Aedes aegypti Probable methylmalonate-semialdehyde/malonate-semialdehyde dehydrogenase [acylating], mitochondrial (AAEL001134) [Q17M80]

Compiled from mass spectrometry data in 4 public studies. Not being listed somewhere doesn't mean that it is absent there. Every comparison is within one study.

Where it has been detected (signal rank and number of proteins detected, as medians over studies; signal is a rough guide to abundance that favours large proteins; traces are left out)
- testis (Aedes aegypti with Wolbachia pipientis) | rank 210 of 2400 (1 study)
- embryo (Aedes aegypti with Wolbachia pipientis) | rank 240 of 1000 (1 study)
- midgut | rank 400 of 2900 (1 study)
- Aag-2 cells | rank 470 of 1400 (1 study)
- Aag-2 cells (Aedes aegypti with Chikungunya virus) | rank 520 of 1300 (1 study)
- hemolymph | rank 700 of 1100 (1 study)